obg, GTPase Obg in Mycolicibacterium smegmatis

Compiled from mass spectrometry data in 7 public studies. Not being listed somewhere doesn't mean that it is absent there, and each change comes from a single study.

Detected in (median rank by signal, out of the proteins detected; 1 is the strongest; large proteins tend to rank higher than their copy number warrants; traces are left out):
cultured cells | no. 1100 of 2800 (7 studies, 220 to 1800)

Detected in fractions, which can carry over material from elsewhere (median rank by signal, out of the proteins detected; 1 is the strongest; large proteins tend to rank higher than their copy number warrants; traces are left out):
cultured cells, ribosomes | no. 180 of 3100 (1 study)

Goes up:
Mycolicibacterium smegmatis mc2155 altRP operon deletion mutant cultures vs Mycolicibacterium smegmatis mc2155 wild-type cultures; ΔaltRP mutant vs wild type, both zinc-limited: 3.6x (n=3)
cell lysates of Mycolicibacterium smegmatis mc2155 cultured in Sauton's medium without zinc supplementation; ΔaltRP deletion vs ΔaltRP complemented with the altRP operon, zinc-limited: 2.2x (n=5)

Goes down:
Mycolicibacterium smegmatis mc2155 altRP deletion mutant complemented with altRP in trans cultures vs Mycolicibacterium smegmatis mc2155 altRP operon deletion mutant cultures; altRP complement vs ΔaltRP mutant, both zinc-limited: 4x (n=3)